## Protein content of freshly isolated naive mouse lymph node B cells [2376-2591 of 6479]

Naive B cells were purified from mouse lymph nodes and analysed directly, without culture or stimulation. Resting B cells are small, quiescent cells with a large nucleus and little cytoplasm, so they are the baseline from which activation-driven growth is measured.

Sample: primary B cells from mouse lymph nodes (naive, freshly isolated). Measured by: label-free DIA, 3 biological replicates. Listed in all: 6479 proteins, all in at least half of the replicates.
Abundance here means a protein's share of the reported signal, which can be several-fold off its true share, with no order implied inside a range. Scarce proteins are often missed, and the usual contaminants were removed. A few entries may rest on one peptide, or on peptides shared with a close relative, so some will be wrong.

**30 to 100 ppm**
* Adgre5
* Arhgap26
* Atg3
* Atox1
* Becn1
* Brcc3
* Cars1
* Ccdc50
* Cd48
* Czib
* Denr
* Dgkz
* Eif2b5
* Engase
* Fhod1
* Fubp3
* Fxr1
* Gbp2
* Gfm2
* Gmppa
* Gsk3b
* Hmbs
* Jpt1
* Las1l
* Lims1
* Mad1l1
* Mios
* Ndufs6
* Nme3
* Nomo1
* Nup37
* Oard1
* Osbpl8
* Ostc
* Pank4
* Parp2
* Pcid2
* Pfdn6
* Pip4k2a
* Ppie
* Ppp1r11
* Ppp2r5a
* Prkag1
* Prkrip1
* Psat1
* Rabgef1
* Rapgef6
* Rrp1
* Setd1a
* Setx
* Siglec10
* Smarcd1
* Spryd4
* Synrg
* Tasor
* Terf2
* Thoc6
* Tial1
* Tor3a
* Tra2a
* Tsfm
* Unc45a
* Usp19
* Wdr37

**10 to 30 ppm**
* Abcf3
* Acbd3
* Acsl1
* Alg5
* Alkbh5
* Arfgap1
* Arpp19
* Bccip
* Bcl2l13
* Btla
* Cdc23
* Cdk17
* Champ1
* Chkb
* Chm
* Clp1
* Cox5b
* Cr1l
* Cryzl1
* Ctps1
* Dcaf1
* Dennd1c
* Derpc
* Dhx37
* Dtx3l
* Ech1
* Eif2d
* Ensa
* Ermp1
* Fam32a
* Fam76b
* Fdps
* Flad1
* Gbp4
* Gdpgp1
* Glrx
* Gne
* Gspt2
* Hcfc2
* Hdhd2
* Helb
* Hibadh
* Hps1
* Hsd17b8
* Inpp1
* Ints2
* Ints5
* Ipo4
* Irf3
* Irf4
* Itga4
* Kgd4
* Krr1
* Lig3
* Lsm3
* Map2k3
* Map2k4
* Map4k2
* Mapre2
* Mavs
* Mef2a
* Mettl3
* Mocs3
* Mre11
* Mrps27
* Mtpap
* Mtpn
* Nbeal2
* Ndufa5
* Ndufb11
* Ndufb7
* Ndufc2
* Nedd8
* Nemf
* Nfrkb
* Nfs1
* Nifk
* Nlrc4
* Nol7
* Nop53
* Nt5c2
* Nudcd1
* Nup88
* Ogfr
* Pdpr
* Pepd
* Pitpnm1
* Plac8
* Pold3
* Polr1a
* Ppat
* Ppig
* Ppip5k2
* Ppm1b
* Ppox
* Ppp4r2
* Prorsd1
* Prpf18
* Prpf38a
* Psd4
* Ptpn23
* Ptprj
* Q3TQI7 Splicing factor C9orf78 homolog
* Rab8b
* Rars2
* Rbm4
* Rbx1
* Rcn2
* Rdh11
* Ripk3
* Rngtt
* Rpl39
* Rragb
* Rrs1
* Sars2
* Scrib
* Smpd4
* Snx30
* Spr
* Stat2
* Stat4
* Stat5a
* Suz12
* Tbc1d17
* Tbc1d5
* Tmed5
* Tnks1bp1
* Tom1
* Trim33
* Ube4b
* Ubl5
* Ubxn7
* Uck1
* Uqcrq
* Usp25
* Utp4
* Vat1
* Vps13c
* Vps4a
* Vwa5a
* Vwa8
* Wbp2
* Wdr75
* Wnk1
* Wtap
* Xpo4
* Xpot
* Xrcc1
* Ylpm1
* Ythdf3
* Zmym2
* Zpr1